PF3D7_0205900, 26S proteasome regulatory subunit RPN1, putative, Plasmodium falciparum [O96153]

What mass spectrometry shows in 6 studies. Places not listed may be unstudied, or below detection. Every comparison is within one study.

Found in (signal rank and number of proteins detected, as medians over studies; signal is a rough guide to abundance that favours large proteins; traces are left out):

- asexual blood stage (Plasmodium falciparum with Homo sapiens) [#440 of 5900 (1 study)]
- stage V gametocytes [#310 of 2300 (1 study)]
- cultured cells [#390 of 3500 (3 studies, 250 to 430)]
- gametocytes [#460 of 4300 (1 study)]
- cultured cells (Plasmodium falciparum with Homo sapiens) [#510 of 2500 (1 study)]